## Gstt3, Glutathione S-transferase, theta 3, Rattus norvegicus

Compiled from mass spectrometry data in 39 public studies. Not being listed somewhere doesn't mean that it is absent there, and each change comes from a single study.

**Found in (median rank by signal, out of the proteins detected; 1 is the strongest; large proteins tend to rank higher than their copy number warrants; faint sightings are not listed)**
  kidney [rank 110 of 6200 (4 studies, 78 to 330)]
  kidney tubules [rank 220 of 5900 (1 study)]
  urine [rank 140 of 1900 (1 study)]
  testis [rank 380 of 4400 (2 studies, 290 to 460)]
  liver [rank 380 of 3500 (9 studies, middle half 150 to 460)]
  glomerulus [rank 600 of 6200 (1 study)]
  ovary [rank 380 of 2400 (1 study)]
  lung [rank 820 of 7600 (2 studies, 750 to 890)]
  bronchoalveolar lavage fluid [rank 380 of 1100 (1 study)]
  brain [rank 810 of 3900 (3 studies, 510 to 1800)]
  cochlea [rank 610 of 2000 (1 study)]
  primary hepatocytes [rank 630 of 2200 (1 study)]
  spinal cord [rank 1500 of 6700 (2 studies, 980 to 2000)]
  hippocampus [rank 1300 of 5200 (6 studies, 850 to 5600)]
  cerebellar white matter [rank 1300 of 4900 (1 study)]
  trigeminal ganglion [rank 1300 of 4800 (1 study)]
  neocortex [rank 1200 of 3300 (1 study)]
  frontal cortex [rank 1700 of 5800 (2 studies, 1000 to 2400)]
  spermatids [rank 1500 of 4200 (1 study)]
  medial amygdala [rank 1700 of 4500 (1 study)]
  spermatocytes [rank 1900 of 4300 (1 study)]
  cerebellum molecular layer [rank 2800 of 5100 (1 study)]
  heart [rank 2800 of 4600 (1 study)]
  Sertoli cells [rank 2700 of 4400 (1 study)]
  neurointermediate lobe of pituitary [rank 3500 of 7000 (1 study)]

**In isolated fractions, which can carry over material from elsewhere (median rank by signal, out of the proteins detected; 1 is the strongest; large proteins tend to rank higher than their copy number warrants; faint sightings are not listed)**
  outer renal cortex, depleted of abundant proteins [rank 250 of 1500 (1 study)]
  juxtamedullary renal cortex, depleted of abundant proteins [rank 280 of 1500 (1 study)]
  brain, synaptic vesicles [rank 500 of 3200 (1 study)]
  liver, microsomes [rank 710 of 5400 (1 study)]

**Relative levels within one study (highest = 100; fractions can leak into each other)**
  kidney 100, testis 21, lung 10, skeletal muscle 2
  kidney 100, liver 44, testis 32, brain 20
  microvascular fragment spheroids 100, angiotumoroids 54, tumor cell spheroids 30

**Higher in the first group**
  angiotumoroid (tumor cells plus microvascular fragments) vs tumor cell spheroid, in angiotumoroids of primary rat breast tumor cells co-cultured with adipose-derived microvascular fragments in low-attachment culture vs spheroids of primary rat breast tumor cells grown in low-attachment culture: 1.7× (n=4)
  spontaneously hypertensive vs normotensive Wistar Kyoto rats at 30 weeks, in cerebral arteries of spontaneously hypertensive rats vs cerebral arteries of Wistar Kyoto rats: 2.7× (n=4)
  spontaneously hypertensive vs Wistar Kyoto rats, both 30 weeks old, in frontal cortex of 30-week-old rats: 4.5× (n=4)
  spontaneously hypertensive vs Wistar Kyoto rats, both 40 weeks old, in frontal cortex of 40-week-old rats: 4.3× (n=4)

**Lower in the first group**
  angiotumoroid (tumor cells plus microvascular fragments) vs microvascular fragment spheroid, in angiotumoroids of primary rat breast tumor cells co-cultured with adipose-derived microvascular fragments in low-attachment culture vs spheroids of rat adipose-derived microvascular fragments grown in low-attachment culture: 1.8× (n=4)
  NHE6 knockout vs wild type, in hippocampus of 8.5-month-old male rats: 1.3× (n=7)

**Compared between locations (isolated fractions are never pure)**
  brain vs liver, in Rattus norvegicus: 2.5× lower (n=3)
  kidney vs liver, in Rattus norvegicus: 2.1× higher (n=3)
  tubules vs glomeruli, after ex vivo perifusion, in Rattus norvegicus: 4.4× higher (n=3)
  lung vs kidney, in Rattus norvegicus: 11× lower (n=4)
  leg muscle vs kidney, in Rattus norvegicus: 57× lower (n=4)
  testis vs kidney, in Rattus norvegicus: 4.5× lower (n=4)